## Drosophila melanogaster Dlg5 Discs large 5, isoform A

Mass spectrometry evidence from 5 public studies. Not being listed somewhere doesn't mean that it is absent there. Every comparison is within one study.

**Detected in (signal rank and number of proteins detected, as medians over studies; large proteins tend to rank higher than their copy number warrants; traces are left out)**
• S2R+ cells — no. 1500 of 4200 (1 study)
• larva — no. 2500 of 5100 (2 studies, 1600 to 3300)
• prepupa — no. 4000 of 6900 (1 study)

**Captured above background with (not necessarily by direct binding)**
• streptavidin pull-downs of the detergent-insoluble fraction from Drosophila S2 cells | TurboID-Cmb vs control lacking Cmb | quantified only in TurboID-Cmb (n=3)
• anti-GFP pull-downs from salivary glands of third instar Drosophila melanogaster larvae | MIM-Emerald pull-down vs yw control pull-down | 7.4× (n=4)